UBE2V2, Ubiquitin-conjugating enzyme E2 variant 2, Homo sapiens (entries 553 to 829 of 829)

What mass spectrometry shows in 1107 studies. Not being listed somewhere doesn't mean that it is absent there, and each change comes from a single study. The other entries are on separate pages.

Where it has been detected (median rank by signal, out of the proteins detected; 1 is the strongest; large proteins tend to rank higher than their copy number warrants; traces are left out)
• pericytes  no. 2800 of 6500 (1 study)
• iPSC-derived neural cells  no. 3100 of 8300 (1 study)
• SK-N-SH cells (Homo sapiens with Severe acute respiratory syndrome coronavirus 2)  no. 2300 of 4600 (1 study)
• glioblastoma stem cells  no. 2000 of 3400 (1 study)
• mitral valve  no. 1900 of 3000 (1 study)
• skin tumor  no. 2800 of 6500 (1 study)
• BT-20 cells  no. 2700 of 6000 (2 studies, 380 to 5000)
• enteroids  no. 2800 of 6300 (1 study)
• NB4 cells  no. 2700 of 6000 (1 study)
• ventricular zone  no. 1800 of 2600 (1 study)
• colon mucosa  no. 2400 of 4900 (1 study)
• liver sinusoidal endothelial cells  no. 2900 of 6800 (1 study)
• KM12 cells  no. 2900 of 6700 (1 study)
• RS4;11 cells  no. 2700 of 5800 (1 study)
• kidney tubular epithelial cells  no. 3400 of 9200 (1 study)
• UPMD2 cells  no. 2000 of 3200 (1 study)
• AsPC-1 cells  no. 2600 of 5300 (2 studies, 2000 to 3200)
• microglia  no. 3000 of 7200 (1 study)
• breast tumor  no. 2300 of 4100 (5 studies, 520 to 3100)
• hepatocytes  no. 2300 of 4100 (5 studies, 640 to 3400)
• bone marrow mesenchymal stem cells  no. 2700 of 5500 (2 studies, 2100 to 3300)
• Ewing sarcoma xenograft tumors (Homo sapiens with Mus musculus)  no. 2700 of 5600 (1 study)
• kidney cortex  no. 2800 of 6200 (1 study)
• MM6 cells  no. 2800 of 5900 (1 study)
• SCC61 cells  no. 2100 of 3300 (1 study)
• activated CD4+ T cells  no. 2100 of 3400 (1 study)
• skin-derived mast cells  no. 2300 of 4100 (1 study)
• Hs 578T cells  no. 2700 of 5600 (2 studies, 2400 to 3100)
• HFFF-TERT fibroblasts (Homo sapiens with human cytomegalovirus)  no. 3100 of 7300 (1 study)
• intermediate monocytes  no. 2400 of 4100 (1 study)
• peripheral blood leukemia cells  no. 2800 of 5600 (3 studies, 1200 to 3500)
• mammary epithelial and breast cancer cell lines  no. 2400 of 4300 (1 study)
• OV231 cells  no. 3200 of 7200 (1 study)
• AGS cells  no. 2700 of 5300 (3 studies, 1300 to 3000)
• bone marrow mesenchymal stromal cells  no. 2900 of 5800 (1 study)
• C-28/I2 cells  no. 2300 of 3800 (1 study)
• olfactory mucosa  no. 2200 of 3300 (1 study)
• ME-1 cells  no. 2900 of 5800 (1 study)
• EOL-1 cells  no. 2900 of 5900 (1 study)
• OE19 cells  no. 2200 of 3200 (1 study)
• retinal pigment epithelium  no. 3200 of 7100 (1 study)
• breast  no. 3100 of 6600 (2 studies, 2200 to 4000)
• CD34+ bone marrow cells  no. 2500 of 4100 (1 study)
• mammary xenograft tumor (Homo sapiens with Mus musculus)  no. 3500 of 8100 (1 study)
• Huh7 cells (Homo sapiens with Severe acute respiratory syndrome coronavirus 2)  no. 3000 of 5900 (2 studies, 2900 to 3000)
• HMC3 cells  no. 3500 of 8100 (2 studies, 1800 to 5100)
• MEL202 R625G-DEG cells  no. 3500 of 7900 (1 study)
• UM-UC-3 cells  no. 2500 of 4100 (2 studies, 1700 to 3400)
• A549-hACE2 cells (Homo sapiens with Severe acute respiratory syndrome coronavirus 2)  no. 3300 of 6700 (1 study)
• EA.hy926 cells  no. 3500 of 7900 (2 studies, 1700 to 5400)
• SW1990 cells  no. 3300 of 7000 (1 study)
• BeWo b30 cells  no. 2500 of 4000 (1 study)
• 1321N1 cells  no. 4200 of 11000 (1 study)
• NT2-D1 cells  no. 2800 of 5000 (1 study)
• osteosarcoma cells  no. 3400 of 7100 (1 study)
• SNU-C5 cells (Homo sapiens with Escherichia coli)  no. 3800 of 9100 (1 study)
• A549-hACE2 cells  no. 3300 of 6700 (1 study)
• SK-BR-3 cells  no. 2700 of 4500 (2 studies, 2000 to 3500)
• testis  no. 3100 of 5700 (1 study)
• intestinal epithelial cell monolayers  no. 3000 of 5500 (1 study)
• SNU-C5 cells  no. 3700 of 8000 (1 study)
• SD-1 cells  no. 3100 of 5700 (1 study)
• A549 cells (Homo sapiens with Simian adenovirus Y25 with Severe acute respiratory syndrome coronavirus 2)  no. 3300 of 6400 (1 study)
• perirhinal cortex  no. 2900 of 4900 (1 study)
• PNT1A cells  no. 3000 of 5300 (1 study)
• HFF-1 cells (Homo sapiens with Human betaherpesvirus 5)  no. 3000 of 5100 (1 study)
• PEO1 cells  no. 3300 of 6300 (1 study)
• DKFZ-BT40 cells  no. 3200 of 5600 (1 study)
• cancer-associated fibroblasts  no. 3500 of 6700 (2 studies, 3400 to 3600)
• PLB-985 cells  no. 3300 of 5900 (1 study)
• AML blasts  no. 3000 of 5000 (1 study)
• astrocytes (Homo sapiens with Severe acute respiratory syndrome coronavirus 2)  no. 3200 of 5600 (1 study)
• osteoblasts  no. 3600 of 7100 (1 study)
• SKM-1 cells  no. 3300 of 6000 (1 study)
• LS180 cells  no. 4500 of 11000 (1 study)
• stem cell-derived cardiomyocyte aggregates  no. 2700 of 4000 (1 study)
• ML-2 cells  no. 3300 of 5800 (1 study)
• acute myeloid leukemia cells  no. 2800 of 4300 (1 study)
• pancreatic stroma  no. 3200 of 5300 (1 study)
• UT-7 cells  no. 3400 of 5900 (1 study)
• A549 cells (Homo sapiens with Influenza B virus)  no. 3200 of 5300 (1 study)
• renal proximal tubular epithelial cells (Homo sapiens with BK polyomavirus)  no. 3500 of 6400 (1 study)
• TEX cells  no. 3600 of 6800 (1 study)
• iPSC-derived endothelial cells  no. 3700 of 6700 (1 study)
• pancreatic tumor  no. 3900 of 7600 (3 studies, 1100 to 4100)
• K029A cells  no. 3700 of 6600 (1 study)
• LS1034 cells  no. 4000 of 7900 (1 study)
• astrocytes (Homo sapiens with Human immunodeficiency virus 1 with Severe acute respiratory syndrome coronavirus 2)  no. 3400 of 5600 (1 study)
• JeKo-1 cells  no. 3400 of 5500 (1 study)
• renal proximal tubular epithelial cells  no. 3600 of 6400 (1 study)
• giant cell tumor of bone cells  no. 3800 of 7000 (1 study)
• metastatic pancreatic ductal adenocarcinoma tumor  no. 3800 of 7000 (1 study)
• hepatic stellate cells  no. 3700 of 6400 (1 study)
• HFFF-TERT fibroblasts (Homo sapiens with Human betaherpesvirus 5)  no. 3900 of 7000 (2 studies, 3600 to 4200)
• synovial membrane  no. 3900 of 7000 (1 study)
• DKFZ-BT66 cells  no. 3500 of 5700 (1 study)
• dermal lymphatic endothelial cells  no. 3200 of 4600 (1 study)
• fibroblasts (Homo sapiens with Human betaherpesvirus 5)  no. 3900 of 6900 (1 study)
• NCI-H929 cells  no. 4400 of 8500 (1 study)
• exocrine pancreas parenchyma  no. 3700 of 5900 (1 study)
• fibroblasts (Homo sapiens with human cytomegalovirus)  no. 3900 of 6600 (1 study)
• VCaP cells  no. 4100 of 7100 (1 study)
• SW1463 cells  no. 4500 of 8600 (1 study)
• cervical squamous cell carcinoma cells  no. 3900 of 6300 (1 study)
• COR-L24 cells  no. 4500 of 8500 (1 study)
• 1BR3-hTERT cells  no. 4200 of 7400 (1 study)
• stem cell-derived cerebral organoids  no. 3700 of 5600 (1 study)
• peripheral blood AML blasts  no. 3700 of 5500 (1 study)
• iPSC-derived myoblasts  no. 3800 of 5700 (1 study)
• NCI-H292 cells  no. 3800 of 6000 (1 study)
• induced hepatocytes  no. 3900 of 5900 (1 study)
• A549 cells (Homo sapiens with Human adenovirus C serotype 5)  no. 3900 of 5600 (1 study)
• Huh7 cells (Homo sapiens with MERS coronavirus)  no. 4500 of 6900 (1 study)
• SU.86.86 cells  no. 5000 of 7900 (1 study)
• GSC456 glioblastoma stem cells  no. 4800 of 7000 (1 study)
• lentoid bodies  no. 5500 of 8700 (1 study)
• fibroblasts (Homo sapiens with Murine respirovirus)  no. 5100 of 7300 (1 study)
• KYSE-270 cells  no. 5600 of 8300 (1 study)

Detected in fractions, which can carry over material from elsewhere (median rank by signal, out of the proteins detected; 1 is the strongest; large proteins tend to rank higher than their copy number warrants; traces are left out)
• MCF7 cells, cytosol  no. 34 of 810 (1 study)
• iPSC-derived motor neurons, synaptosomes  no. 96 of 3300 (1 study)
• SW480 cells, culture medium  no. 180 of 5100 (1 study)
• MIA PaCa-2 cells, soluble fraction  no. 150 of 2000 (1 study)
• blood, depleted of abundant proteins  no. 150 of 1100 (1 study)
• U937 cells, culture medium  no. 220 of 2100 (1 study)
• N/TERT keratinocytes, culture medium  no. 140 of 740 (1 study)
• white matter, extracellular vesicles  no. 340 of 3500 (1 study)
• fetal cortex cerebroids, soluble ECM fraction  no. 370 of 2800 (1 study)
• HEK293F cells, cytoplasm  no. 540 of 5700 (1 study)
• WI-26 fibroblasts, culture medium  no. 330 of 2000 (1 study)
• glioblastoma cells, culture medium  no. 360 of 2300 (1 study)
• fetal cortex cerebroids, cellular CHAPS-soluble fraction  no. 390 of 2700 (1 study)
• MCF7 cells, extracellular vesicles  no. 390 of 2600 (1 study)
• tumoroids, culture medium  no. 210 of 760 (1 study)
• frontal cortex, high-speed pellet  no. 260 of 1100 (1 study)
• keratinocytes, culture medium  no. 270 of 1200 (1 study)
• brain, total lysate  no. 280 of 1100 (1 study)
• apoptotic bodies, extracellular vesicles  no. 400 of 2200 (1 study)
• HCC4018 cells, culture medium  no. 350 of 1500 (1 study)
• NCI-H2081 cells, culture medium  no. 360 of 1400 (1 study)
• seminal plasma, extracellular vesicles  no. 460 of 2200 (1 study)
• MDA-MB-231 cells, culture medium  no. 470 of 2300 (2 studies, 150 to 800)
• pancreatic ductal adenocarcinoma cells, secretome  no. 580 of 3100 (1 study)
• HEK293 cells, cytosol  no. 680 of 3500 (1 study)
• BEAS-2B cells, cytoplasm  no. 720 of 3800 (1 study)
• MOLM-14 cells, extracellular vesicles  no. 620 of 2800 (1 study)
• dental pulp stem cells, culture medium  no. 560 of 2300 (1 study)
• MDA-MB-468 cells, culture medium  no. 580 of 2400 (1 study)
• HEK293T cells, extracellular vesicles  no. 700 of 3400 (2 studies, 590 to 800)
• IMR-90 cells, soluble fraction  no. 1000 of 7100 (1 study)
• stem cells from human exfoliated deciduous teeth, culture medium  no. 570 of 2100 (1 study)
• BxPC-3 cells, culture medium  no. 640 of 2600 (1 study)
• bone marrow mesenchymal stromal cells, culture medium  no. 560 of 1900 (1 study)
• HCT116 cells, culture medium  no. 640 of 2500 (1 study)
• HEK293 cells, soluble fraction  no. 850 of 4300 (1 study)
• bronchial epithelial cells, mucus  no. 820 of 4000 (1 study)
• nasal epithelial cells, mucus  no. 820 of 4000 (1 study)
• foreskin fibroblasts, cytoplasm  no. 1000 of 5900 (1 study)
• cerebral cortex, synaptoneurosomes  no. 970 of 5400 (1 study)
• Jurkat cells, extracellular vesicles  no. 900 of 4100 (2 studies, 830 to 960)
• iPSC-derived astrocytes, extracellular vesicles  no. 860 of 3600 (1 study)
• iPSC-derived astrocytes, extracellular vesicles (Homo sapiens with JC polyomavirus)  no. 910 of 3600 (1 study)
• NCI-H358 cells in decellularized lung scaffold, extracellular matrix extract (Homo sapiens with Rattus norvegicus)  no. 830 of 3000 (1 study)
• LS1034 cells, culture medium  no. 1200 of 5700 (1 study)
• NCCIT cells, membranes  no. 960 of 3400 (1 study)
• kidney organoids, extracellular matrix  no. 990 of 3500 (1 study)
• vascular smooth muscle cells, extracellular vesicles  no. 1000 of 3900 (1 study)
• HEK293T cells, microsomes  no. 1400 of 6400 (1 study)
• SK-N-BE(2)-C cells, plasma membrane  no. 1200 of 4900 (1 study)
• colorectal cancer organoids, culture medium  no. 1100 of 3700 (1 study)
• NBL-S cells, plasma membrane  no. 1300 of 4800 (1 study)
• SH-SY5Y cells, plasma membrane  no. 1300 of 4600 (1 study)
• IMR-5 cells, plasma membrane  no. 1300 of 4500 (1 study)
• angular gyrus, sarkosyl-insoluble fraction  no. 2200 of 7500 (1 study)

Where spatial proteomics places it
• cytosol  U2OS cells, HEK293 cells, iPSC-CMs, CFBE41o- cells, A549 cells

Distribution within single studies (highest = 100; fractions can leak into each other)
• haematopoietic and lymphoid cancer cell lines 100, autonomic ganglia cancer cell lines 73, skin cancer cell lines 62, bone cancer cell lines 58, down to biliary tract cancer cell lines 35
• T47D cells 100, MDA-MB-157 cells 88, HCC38 cells 76, MCF7 cells 73, down to BT-20 cells 51
• embryoid bodies 100, induced pluripotent stem cells 68, foreskin fibroblasts 50
• KG-1 cells 100, MOLM-13 cells 82, PL-21 cells 68, HEL92.1.7 cells 64, down to HL-60 cells 16
• TT cells 100, COR-L24 cells 38, SU.86.86 cells 22, KYSE-270 cells 18
• Huh7 cells 100, PH5CH hepatocytes 89, Hep3B cells 64, SNU-387 cells 57, down to HepG2 cells 19
• LPS141 cells 100, BLM cells 98, K562 cells 91, Jurkat cells 74, down to NCI-H1975 cells 43
• Panc 10.05 cells 100, AsPC-1 cells 74, SW1990 cells 62, PANC-1 cells 56, down to HPAC cells 22
• PH5CM-LTb1 cells 100, PH5CH-LTm cells 94, Huh7 cells 56, PH5CH cells 50, down to HepG2 cells 11
• NCI-H23 cells culture medium 100, NCI-H1437 cells culture medium 51, NCI-H1975 cells culture medium 36
• KURAMOCHI cells 100, CaOV3 cells 78, A2780 cells 73, NIH:OVCAR-3 cells 71, down to IGROV1 cells 38
• fractions of neural stem cells: cytosol 100, whole 94, nucleus 29
• BT-549 cells 100, MCF10A cells 46, MDA-MB-231 cells 34
• fractions of HEK293T cells: whole 100, microsomes 67, REEP5-positive ER membrane vesicles 31
• fractions of HEK293T cells: whole 100, microsomes 60, SEC61b-positive ER membrane vesicles 49

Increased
• human A1847 ovarian cancer cells; thalidomide-degrader-resistant vs parental: 2.2-fold (n=4)
• amniotic fluid supernatant from human fetal pregnancies; myelomeningocele vs healthy fetuses: 1.6-fold (n=18)
• primary human brain astrocytes cultured from healthy cortical tissue; SARS-CoV-2 infection vs mock: 1.4-fold (n=3)
• chromatin fraction of human BLaER1 cells; 24 h after induction vs uninduced, both DMSO vehicle: 1.9-fold (n=3)
• surgically resected breast tissue from patients with triple-negative breast cancer; triple-negative breast tumor vs matched adjacent non-tumor tissue: 1.5-fold (n=9)
• human BT-549 breast cancer cells vs human MCF-10A breast epithelial cells; BT-549 triple-negative breast cancer cells vs non-tumorigenic MCF-10A cells: 2.2-fold (n=9)
• human C3A hepatocellular carcinoma cells; 3D culture vs 2D culture: 1.5-fold (n=3)
• human cerebral organoids derived from stem cells; day 43 vs day 0 of differentiation: 1.5-fold (n=4)
• human cerebral organoids derived from stem cells; day 70 vs day 0 of differentiation: 1.9-fold (n=4)
• human cerebral organoids derived from stem cells; day 120 vs day 0 of differentiation: 2-fold (n=4)
• embryoid bodies differentiated from human hi12 iPSCs vs human hi12 induced pluripotent stem cells; embryoid bodies vs iPSCs: 1.4-fold (n=3)
• human Hep3B hepatoma cells with endogenous PNPLA3 (HiBiT-tagged); PNPLA3-I148M vs wild-type PNPLA3: 1.4-fold (n=8)
• human Hep3B hepatoma cells with endogenous PNPLA3 (HiBiT-tagged); PNPLA3-I148M vs wild-type PNPLA3, both treated with oleic acid for 16 h: 1.4-fold (n=8)
• immature hepatocytes (day 16 of differentiation) derived from human embryonic stem cells; HNF4A DNA-binding domain deletion vs wild type, at day 16: 1.6-fold (n=4)
• human imBMEP-A immortalized bone marrow erythroid progenitor cells; day 7 vs day 0 of differentiation: 1.6-fold (n=8)
• proliferative early-passage human IMR90 lung fibroblasts; Inflachromene (5 days) vs untreated: 2-fold (n=3)
• H9 human embryonic stem cells differentiating into induced neurons by NGN2 induction; day 10 vs day 0 of neuronal differentiation: 1.3-fold (n=2)
• human induced pluripotent stem cells 201B7 vs human dermal fibroblasts HDF1388 in culture; iPSC 201B7 vs parental dermal fibroblasts: 2-fold (n=3)
• cultured human lung microvascular endothelial cells; TNF (24 h) vs untreated: 2-fold (n=3)
• human MCF7 breast cancer cells; long-term estrogen-deprived (LTED) vs parental, both serum-starved and unstimulated: 1.6-fold (n=3)
• human MCF7 breast cancer cells; tamoxifen-resistant (TAMR) vs parental, both serum-starved and unstimulated: 1.8-fold (n=3)
• human NB1 neuroblastoma cells; ALKAL2 with lorlatinib vs ALKAL2 alone, 24 h: 1.4-fold (n=2)
• human OE33 oesophageal adenocarcinoma cells; radioresistant OE33R vs parental radiosensitive OE33P: 1.7-fold (n=4)
• human PC-3 prostate cancer cells; long-term zinc treatment vs untreated: 4.8-fold (n=3)
• human RPE1 cells arrested in G1 with palbociclib; palbociclib alone (enlarged) vs palbociclib plus Torin1 for 6 days: 1.3-fold (n=3)
• in vitro differentiated human SGBS adipocytes; 10 µM TBBPS vs DMSO (4 days): 1.8-fold (n=4)
• in vitro differentiated human SGBS adipocytes; rosiglitazone vs DMSO (8 days): 1.6-fold (n=3)
• in vitro differentiated human SGBS adipocytes; 10 µM TBBPS vs DMSO (8 days): 2.1-fold (n=4)
• in vitro differentiated human SGBS adipocytes; 10 µM TCBPS vs DMSO (8 days): 2-fold (n=4)
• post-mortem middle temporal lobe grey matter from human donors; early-onset Alzheimer's disease vs age-matched cognitively unimpaired younger controls: 1.5-fold (n=11)
• culture supernatant of human THP-1 cells; TNF plus cycloheximide (24 h) vs before treatment: 3.6-fold (n=4)

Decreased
• human A549-ACE2 cells; DZNep vs vehicle, SARS-CoV-2 infected: 1.5-fold (n=4)
• human ASC/TERT1 adipose-derived mesenchymal stem cells carrying an empty vector; osteogenic induction for 14 days vs growth medium (day 0), mock control cells: 1.6-fold (n=3)
• primary B cells isolated from human peripheral blood and cultured; EBV infection (4 days) vs uninfected: 1.4-fold (n=3)
• primary B cells isolated from human peripheral blood and cultured; EBV infection (7 days) vs uninfected: 1.3-fold (n=3)
• cultured human cells; STM METTL3 inhibitor vs DMSO: 1.3-fold (n=4)
• human neocortex-derived neuroepithelial stem cell cultures; 60 days of differentiation vs undifferentiated stem cells: 1.6-fold (n=3)
• esophageal biopsies from humans; Barrett's esophagus vs normal esophagus: 2.2-fold (n=5)
• human HEK293 cells; MRPS27 knockout vs wild type: 1.7-fold (n=4)
• human HEK293 cells; MRPS31 knockout vs wild type: 1.7-fold (n=4)
• human HEK293T cells; cPDS vs untreated: 2.1-fold (n=5)
• human HFFF-TERT fibroblasts; MG132 (from 2 h after infection) vs no MG132, in vaccinia virus infection at 12 h: 1.4-fold (n=3)
• human HMC3 microglial cells; narciclasine (24 h) vs DMSO: 1.5-fold (n=3)
• human HMC3 microglial cells; Torin2 (24 h) vs DMSO: 2.1-fold (n=3)
• human hiPSC-derived Ngn2-induced neurons vs human hiPSCs; Ngn2-induced neurons (18 days) vs hiPSCs: 1.8-fold (n=2)
• infrarenal abdominal aorta tissue from human adults; aneurysm tissue without thrombus vs control aorta: 1.6-fold (n=5)
• human NGN3-inducible iPSC-derived neurons (NGN3m line) differentiated in culture; day 5 vs day 0 of doxycycline-induced NGN3 differentiation: 1.8-fold (n=3)
• human NGN3-inducible iPSC-derived neurons (NGN3m line) differentiated in culture; day 5 vs day 3 of doxycycline-induced NGN3 differentiation: 2.5-fold (n=3)
• human iPSC-derived (KOLF2.1J) neurons differentiated for 21 days; HSV-1 (MOI 1, 5 days) vs mock infection: 2.1-fold (n=3)
• human Ff-I01 iPSCs differentiated into hepatocyte-like cells in 2D culture; day 7 of differentiation vs day 0 iPSCs: 1.7-fold (n=3)
• human Ff-I01 iPSCs differentiated into hepatocyte-like cells in 2D culture; day 9 of differentiation vs day 0 iPSCs: 1.9-fold (n=3)
• human Ff-I01 iPSCs differentiated into hepatocyte-like cells in 2D culture; day 11 of differentiation vs day 0 iPSCs: 2.1-fold (n=3)
• human Ff-I01 iPSCs differentiated into hepatocyte-like cells in 2D culture; day 13 of differentiation vs day 0 iPSCs: 2.1-fold (n=3); this study has 2 more such comparisons
• human MCF-7 breast cancer cells FACS-sorted from 3D spheroids; co-culture with neural progenitor cells vs spheroids alone: 1.6-fold (n=4)
• single human MDA cells; fixed for 24 h (1) vs fresh: 1.6-fold (n=19)
• human MHH-ES-1 Ewing sarcoma cells with doxycycline-inducible EWSR1-FLI1 shRNA; doxycycline-induced EWSR1-FLI1 knockdown vs untreated: 1.6-fold (n=3)
• human PaTu-8902 pancreatic cancer cells; 500 nM brequinar (7 days) vs DMSO: 1.5-fold (n=3)
• human RD-ES Ewing sarcoma cells with doxycycline-inducible EWSR1-FLI1 shRNA; doxycycline-induced EWSR1-FLI1 knockdown vs untreated: 2.2-fold (n=3)
• human ReNcell neural stem cells differentiated into neurons; day 8 vs day 0 of neuronal induction, 3D culture: 1.3-fold (n=2)
• human ReNcell neural stem cells differentiated into neurons; day 18 vs day 0 of neuronal induction, 3D culture: 1.6-fold (n=2)
• human SH-SY5Y neuroblastoma cells; retinoic acid in 10% FBS for 6 days vs undifferentiated: 1.6-fold (n=3)
• human THP-1 cells; Semliki Forest virus infection vs mock: 1.8-fold (n=4)
• PMA-differentiated human THP-1 macrophages vs human THP-1 cells; PMA-differentiated M0 macrophages vs undifferentiated THP-1 monocytes: 1.9-fold (n=3)

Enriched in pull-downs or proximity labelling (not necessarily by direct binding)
• anti-FLAG pull-downs from human 293 cells transfected with FLAG-AK2 vs anti-FLAG pull-downs from human 293 cells transfected with empty vector; FLAG-AK2 pull-down vs empty vector pull-down, both SDA crosslinked in cells: 2.2-fold (n=3)
• GFP-Trap pull-downs from the membranous fraction of human Hap1 cells; STG-p62 pull-down vs p62 knockout pull-down: 2-fold (n=3)
• click chemistry streptavidin pull-downs (hydroxylamine eluted) from human HEK293T cells; alk-16 labelling vs DMSO, both hydroxylamine eluted: quantified only in alk-16 (n=3)

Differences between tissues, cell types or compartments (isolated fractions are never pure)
• extracellular vesicles isolated by density gradient from postmortem brain tissue of individuals with Alzheimer's disease; density fraction 4 (endo-lysosomal-enriched EVs) vs fraction 1 (plasma membrane-enriched EVs): 2.7-fold lower (n=8)
• extracellular vesicles isolated by density gradient from postmortem brain tissue of individuals with Alzheimer's disease; density fraction 7 (mitochondria-enriched EVs) vs fraction 4 (endo-lysosomal-enriched EVs): 1.7-fold lower (n=8)
• extracellular vesicles isolated by density gradient from postmortem brain tissue of individuals with Alzheimer's disease; density fraction 8 vs fraction 1: 5-fold lower (n=5)
• Homo sapiens CD4+ T cells; nucleus vs cytosol, resting cells: 2.6-fold lower (n=3)
• Homo sapiens CD4+ T cells; membrane/organelle fraction vs cytosol, resting cells: 2.5-fold lower (n=3)
• cortical brain tissue of healthy adult humans; isolated cerebral vessels vs bulk cortical tissue: 19-fold lower (n=4)
• microdissected layers of human developing neocortex; cortical plate vs ventricular zone: 3.4-fold higher (n=4, technical repeats)
• Homo sapiens cultured cells; nucleus vs cytoplasm in mock-infected cells: 2.5-fold lower (n=4)
• Homo sapiens; embryonic stem cells vs foreskin fibroblasts: quantified only in hESCs (n=3)
• laser-capture microdissected formalin-fixed lung tissue from humans; fibroblastic foci vs IPF alveoli: 3.9-fold lower (n=12)
• Homo sapiens HEK293F cells; nuclear fraction vs cytoplasmic fraction: 6.4-fold lower (n=4)
• human HEK293T cells expressing cleavable epitope-tagged REEP5; microsomes vs cell lysate: 1.6-fold lower (n=3)
• human HEK293T cells expressing cleavable epitope-tagged SEC61b; microsomes vs cell lysate: 1.6-fold lower (n=3)
• Homo sapiens; HepG2 cells vs PH5CH hepatocytes: 4.4-fold lower (n=3)
• Homo sapiens; HT-29 cells vs iPSCs: 1.6-fold higher (n=3)
• extracellular vesicles from conditioned medium of human Jurkat cells; 100,000 g pellet vs 10,000 g pellet: 1.7-fold higher (n=3)
• Homo sapiens; KURAMOCHI vs OVSAHO cells: 2.5-fold higher (n=6)
• human neural stem cells; nucleus vs whole cell input: 3.2-fold lower (n=4)
• human neural stem cells; nucleus vs cytosol: 3.5-fold lower (n=4)
• Homo sapiens; hSYN1::dTomato+ neurons vs SOX2::EGFP+ progenitors at day 40: 1.4-fold higher (n=3)
• Homo sapiens; stroma vs tumor epithelium: 2.1-fold higher (n=15)

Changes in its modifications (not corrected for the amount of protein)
• K66 acetylation (Q15819): human HAP1 cells; HDAC3 knockout with catalytically inactive HDAC3 vs wild type: 1.4-fold lower (n=3)